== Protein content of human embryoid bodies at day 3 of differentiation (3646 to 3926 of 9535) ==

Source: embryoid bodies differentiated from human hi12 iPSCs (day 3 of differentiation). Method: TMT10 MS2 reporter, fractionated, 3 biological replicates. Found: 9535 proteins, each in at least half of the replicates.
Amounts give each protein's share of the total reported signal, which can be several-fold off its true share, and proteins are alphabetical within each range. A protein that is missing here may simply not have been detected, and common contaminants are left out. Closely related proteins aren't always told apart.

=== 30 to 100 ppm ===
Gene name	Protein
ABHD16A	Phosphatidylserine lipase ABHD16A
ABHD4	(Lyso)-N-acylphosphatidylethanolamine lipase
ACAP1	Arf-GAP with coiled-coil, ANK repeat and PH domain-containing protein 1
ACBD5	Acyl-CoA-binding domain-containing protein 5
ADO	2-aminoethanethiol dioxygenase
AFG2B	ATPase family gene 2 protein homolog B
AIP	AH receptor-interacting protein
AKR7A2	Aflatoxin B1 aldehyde reductase member 2
ALG1	Chitobiosyldiphosphodolichol beta-mannosyltransferase
ALS2	Alsin
ANAPC2	Anaphase-promoting complex subunit 2
ARL2	ADP-ribosylation factor-like protein 2
ARMC10	Armadillo repeat-containing protein 10
ARPIN	Arpin
ATP5F1D	ATP synthase F(1) complex subunit delta, mitochondrial
ATP5ME	ATP synthase F(0) complex subunit e, mitochondrial
ATP6AP1	V-type proton ATPase subunit S1
ATP6V1D	V-type proton ATPase subunit D
ATR	Serine/threonine-protein kinase ATR
AVL9	Late secretory pathway protein AVL9 homolog
BCAS2	Pre-mRNA-splicing factor SPF27
BNIP1	Vesicle transport protein SEC20
BPHL	Serine hydrolase BPHL
BRIP1	Fanconi anemia group J protein
BUD31	Protein BUD31 homolog
CA2	Carbonic anhydrase 2
CADPS	Calcium-dependent secretion activator 1
CARNMT1	Carnosine N-methyltransferase
CARS2	Probable cysteine--tRNA ligase, mitochondrial
CASC3	Protein CASC3
CCDC12	Coiled-coil domain-containing protein 12
CCDC186	Coiled-coil domain-containing protein 186
CCDC9	Coiled-coil domain containing 9
CCDC93	Coiled-coil domain-containing protein 93
CCS	Copper chaperone for superoxide dismutase
CD2BP2	CD2 antigen cytoplasmic tail-binding protein 2
CD55	Complement decay-accelerating factor
CDC34	Ubiquitin-conjugating enzyme E2 R1
CDC42BPA	Serine/threonine-protein kinase MRCK alpha
CERS2	Ceramide synthase 2
CGAS	Cyclic GMP-AMP synthase
CHMP2B	Charged multivesicular body protein 2b
CHUK	Inhibitor of nuclear factor kappa-B kinase subunit alpha
CKAP2L	Cytoskeleton-associated protein 2-like
CLP1	Polyribonucleotide 5'-hydroxyl-kinase Clp1
CLSPN	Claspin
CNOT4	CCR4-NOT transcription complex subunit 4
CNOT7	CCR4-NOT transcription complex subunit 7
COG5	Conserved oligomeric Golgi complex subunit 5
COL6A2	Collagen alpha-2(VI) chain
COPS7B	COP9 signalosome complex subunit 7b
COX7A2	Cytochrome c oxidase subunit 7A2, mitochondrial
CRBN	Protein cereblon
CSRP1	Cysteine and glycine-rich protein 1
CUL7	Cullin-7
DCTD	Deoxycytidylate deaminase
DDT/DDTL	D-dopachrome decarboxylase
DHX40	Probable ATP-dependent RNA helicase DHX40
DLG3	Disks large homolog 3
DNAAF2	Protein kintoun
DNTTIP1	Deoxynucleotidyltransferase terminal-interacting protein 1
DPCD	Protein DPCD
DPH5	Diphthine methyl ester synthase
DTNA	Dystrobrevin alpha
DYNLL2	Dynein light chain 2, cytoplasmic
EDIL3	EGF-like repeat and discoidin I-like domain-containing protein 3
EEF1A2	Elongation factor 1-alpha 2
EEFSEC	Selenocysteine-specific elongation factor
EIPR1	EARP and GARP complex-interacting protein 1
ELOB	Elongin-B
EMC3	ER membrane protein complex subunit 3
EMSY	BRCA2-interacting transcriptional repressor EMSY
EOGT	EGF domain-specific O-linked N-acetylglucosamine transferase
EPG5	Ectopic P granules protein 5 homolog
EPHA2	Ephrin type-A receptor 2
EPN1	Epsin-1
ERGIC3	Endoplasmic reticulum-Golgi intermediate compartment protein 3
FAHD1	Oxaloacetate tautomerase FAHD1, mitochondrial
FGFR1	Fibroblast growth factor receptor 1
FN3K	Fructosamine-3-kinase
GALK1	Galactokinase
GATM	Glycine amidinotransferase, mitochondrial
GCA	Grancalcin
GCLM	Glutamate--cysteine ligase regulatory subunit
GEMIN2	Gem-associated protein 2
GIPC1	PDZ domain-containing protein GIPC1
GNA14	Guanine nucleotide-binding protein subunit alpha-14
GNE	Bifunctional UDP-N-acetylglucosamine 2-epimerase/N-acetylmannosamine kinase
GNG5	Guanine nucleotide-binding protein G(I)/G(S)/G(O) subunit gamma-5
GOLPH3	Golgi phosphoprotein 3
GPATCH1	G patch domain-containing protein 1
GRAMD1A	Protein Aster-A
GRB10	Growth factor receptor-bound protein 10
GRB7	Growth factor receptor-bound protein 7
GRK2	Beta-adrenergic receptor kinase 1
HAGH	Hydroxyacylglutathione hydrolase, mitochondrial
HAPLN3	Hyaluronan and proteoglycan link protein 3
HAUS3	HAUS augmin-like complex subunit 3
HAUS4	HAUS augmin-like complex subunit 4
HAUS8	HAUS augmin-like complex subunit 8
HDAC6	Protein deacetylase HDAC6
HEBP2	Heme-binding protein 2
HMBS	Porphobilinogen deaminase
HMG20A	High mobility group protein 20A
HMG20B	SWI/SNF-related matrix-associated actin-dependent regulator of chromatin subfamily E member 1-related
HMGN3	High mobility group nucleosome-binding domain-containing protein 3
IGBP1	Immunoglobulin-binding protein 1
IMP3	U3 small nucleolar ribonucleoprotein protein IMP3
IMPA2	Inositol monophosphatase 2
IMPACT	Protein IMPACT
INTS10	Integrator complex subunit 10
ITM2C	Integral membrane protein 2C
KAT8	Histone acetyltransferase KAT8
KCTD10	BTB/POZ domain-containing adapter for CUL3-mediated RhoA degradation protein 3
KHDC4	KH homology domain-containing protein 4
LANCL2	LanC-like protein 2
LCK	Tyrosine-protein kinase Lck
LIMK1	LIM domain kinase 1
LMAN2L	VIP36-like protein
LOXL2	Lysyl oxidase homolog 2
LRIF1	Ligand-dependent nuclear receptor-interacting factor 1
LRRC41	Leucine-rich repeat-containing protein 41
LRRC8A	Volume-regulated anion channel subunit LRRC8A
MAP4K5	Mitogen-activated protein kinase kinase kinase kinase 5
MAPK14	Mitogen-activated protein kinase 14
MAPK3	Mitogen-activated protein kinase 3
MARK3	MAP/microtubule affinity-regulating kinase 3
MED12	Mediator of RNA polymerase II transcription subunit 12
MED23	Mediator of RNA polymerase II transcription subunit 23
METTL8	tRNA N(3)-cytidine methyltransferase METTL8, mitochondrial
MOCS1	Molybdenum cofactor biosynthesis protein 1
MRC2	C-type mannose receptor 2
MRS2	Magnesium transporter MRS2 homolog, mitochondrial
MRTFA	Myocardin-related transcription factor A
MTARC1	Mitochondrial amidoxime-reducing component 1
MTG1	Mitochondrial ribosome-associated GTPase 1
MTHFR	Methylenetetrahydrofolate reductase (NADPH)
MTO1	5-taurinomethyluridine-[tRNA] synthase subunit MTO1, mitochondrial
MVD	Diphosphomevalonate decarboxylase
MYDGF	Myeloid-derived growth factor
NACA	Nascent polypeptide-associated complex subunit alpha
NDRG3	Protein NDRG3
NDUFAF1	Complex I intermediate-associated protein 30, mitochondrial
NDUFB11	NADH dehydrogenase [ubiquinone] 1 beta subcomplex subunit 11, mitochondrial
NDUFB6	NADH dehydrogenase [ubiquinone] 1 beta subcomplex subunit 6
NDUFS7	NADH dehydrogenase [ubiquinone] iron-sulfur protein 7, mitochondrial
NDUFS8	NADH dehydrogenase [ubiquinone] iron-sulfur protein 8, mitochondrial
NLGN4Y	Neuroligin-4, Y-linked
OGFR	Opioid growth factor receptor
P3H2	Prolyl 3-hydroxylase 2
PARVA	Alpha-parvin
PDCL	Phosducin-like protein
PDE12	2',5'-phosphodiesterase 12
PEAK1	Inactive tyrosine-protein kinase PEAK1
PHF8	Histone lysine demethylase PHF8
PIAS4	E3 SUMO-protein ligase PIAS4
PIGK	GPI-anchor transamidase
PINX1	PIN2/TERF1-interacting telomerase inhibitor 1
PIPOX	Peroxisomal sarcosine oxidase
PITHD1	PITH domain-containing protein 1
PITPNC1	Cytoplasmic phosphatidylinositol transfer protein 1
PLD2	Phospholipase D2
PLEKHA7	Pleckstrin homology domain-containing family A member 7
PLEKHG3	Pleckstrin homology domain-containing family G member 3
PLXNB1	Plexin-B1
PNO1	RNA-binding protein PNO1
POFUT2	GDP-fucose protein O-fucosyltransferase 2
POLR1D	DNA-directed RNA polymerases I and III subunit RPAC2
POM121C	Nuclear envelope pore membrane protein POM 121C
PPIL3	Peptidyl-prolyl cis-trans isomerase-like 3
PPP1CB	Serine/threonine-protein phosphatase PP1-beta catalytic subunit
PPP1R12C	Protein phosphatase 1 regulatory subunit 12C
PRKCQ	Protein kinase C theta type
PSMG1	Proteasome assembly chaperone 1
PTPN14	Tyrosine-protein phosphatase non-receptor type 14
PTRH2	Peptidyl-tRNA hydrolase 2, mitochondrial
PUS3	tRNA pseudouridine(38/39) synthase
PUS7L	Pseudouridylate synthase PUS7L
PYCARD	Apoptosis-associated speck-like protein containing a CARD
RAB25	Ras-related protein Rab-25
RAB39B	Ras-related protein Rab-39B
RABL6	Rab-like protein 6
RAD51AP1	RAD51-associated protein 1
RAD54B	DNA repair and recombination protein RAD54B
RBIS	Ribosomal biogenesis factor
RIOK3	Serine/threonine-protein kinase RIO3
RIOX1	Ribosomal oxygenase 1
RNASEH2B	Ribonuclease H2 subunit B
ROBO1	Roundabout homolog 1
RPA2	Replication protein A 32 kDa subunit
RPLP1	Large ribosomal subunit protein P1
RPP38	Ribonuclease P protein subunit p38
RPTOR	Regulatory-associated protein of mTOR
RSU1	Ras suppressor protein 1
SAP130	Histone deacetylase complex subunit SAP130
SCD	Stearoyl-CoA desaturase
SCLY	Selenocysteine lyase
SEC24A	Protein transport protein Sec24A
SEC24B	Protein transport protein Sec24B
SEC61B	Protein transport protein Sec61 subunit beta
SELENOH	Selenoprotein H
SEMA4D	Semaphorin-4D
SENP3	Sentrin-specific protease 3
SESTD1	SEC14 domain and spectrin repeat-containing protein 1
SH3D19	SH3 domain-containing protein 19
SKA1	SKA complex subunit 1
SKP2	S-phase kinase-associated protein 2
SLC38A1	Sodium-coupled neutral amino acid symporter 1
SLC39A14	Metal cation symporter ZIP14
SLC39A7	Zinc transporter SLC39A7
SLC7A3	Cationic amino acid transporter 3
SMAD2	Mothers against decapentaplegic homolog 2
SMAP1	Stromal membrane-associated protein 1
SMYD3	Histone-lysine N-methyltransferase SMYD3
SNAP29	Synaptosomal-associated protein 29
SNF8	Vacuolar-sorting protein SNF8
SNTB2	Beta-2-syntrophin
SNX12	Sorting nexin-12
SNX17	Sorting nexin-17
SNX4	Sorting nexin-4
SPTY2D1	Protein SPT2 homolog
SREBF2	Sterol regulatory element-binding protein 2
SRPK2	SRSF protein kinase 2
SSR3	Translocon-associated protein subunit gamma
ST6GAL1	Beta-galactoside alpha-2,6-sialyltransferase 1
STOM	Stomatin
STON1	Stonin-1
STX3	Syntaxin-3
STX4	Syntaxin-4
STX7	Syntaxin-7
STXBP4	Syntaxin-binding protein 4
SUV39H1	Histone-lysine N-methyltransferase SUV39H1
SYT1	Synaptotagmin-1
TAMM41	Phosphatidate cytidylyltransferase, mitochondrial
TAOK2	Serine/threonine-protein kinase TAO2
TBC1D1	TBC1 domain family member 1
TCAF1	TRPM8 channel-associated factor 1
TDRKH	Tudor and KH domain-containing protein
TLK1	Serine/threonine-protein kinase tousled-like 1
TM9SF1	Transmembrane 9 superfamily member 1
TMED4	Transmembrane emp24 domain-containing protein 4
TMEM11	Transmembrane protein 11, mitochondrial
TOR1AIP2	Torsin-1A-interacting protein 2
TPM4	Tropomyosin alpha-4 chain
TRAPPC12	Trafficking protein particle complex subunit 12
TRIM27	Zinc finger protein RFP
TRIM4	E3 ubiquitin-protein ligase TRIM4
TSC1	Hamartin
TTC17	Tetratricopeptide repeat protein 17
TTC38	Tetratricopeptide repeat protein 38
TUBA4A	Tubulin alpha-4A chain
TUBB6	Tubulin beta-6 chain
TXNL4A	Thioredoxin-like protein 4A
TYW5	tRNA wybutosine-synthesizing protein 5
UBA5	Ubiquitin-like modifier-activating enzyme 5
UBAC2	Ubiquitin-associated domain-containing protein 2
UBE2C	Ubiquitin-conjugating enzyme E2 C
UBLCP1	Ubiquitin-like domain-containing CTD phosphatase 1
UBQLN1	Ubiquilin-1
UQCRQ	Cytochrome b-c1 complex subunit 8
USP16	Ubiquitin carboxyl-terminal hydrolase 16
USP44	Ubiquitin carboxyl-terminal hydrolase 44
VEZF1	Vascular endothelial zinc finger 1
VPS35L	VPS35 endosomal protein-sorting factor-like
VPS51	Vacuolar protein sorting-associated protein 51 homolog
WASF2	Actin-binding protein WASF2
WDR35	WD repeat-containing protein 35
WDR74	WD repeat-containing protein 74
WDR77	Methylosome protein WDR77
WIPI2	WD repeat domain phosphoinositide-interacting protein 2
WRNIP1	ATPase WRNIP1
WWC2	Protein WWC2
YTHDF1	YTH domain-containing family protein 1
ZBED1	E3 SUMO-protein ligase ZBED1
ZCCHC9	Zinc finger CCHC domain-containing protein 9
ZFYVE16	Zinc finger FYVE domain-containing protein 16
ZNF24	Zinc finger protein 24
ZNF280C	Zinc finger protein 280C
ZNF346	Zinc finger protein 346
ZNF649	Zinc finger protein 649
ZSCAN10	Zinc finger and SCAN domain-containing protein 10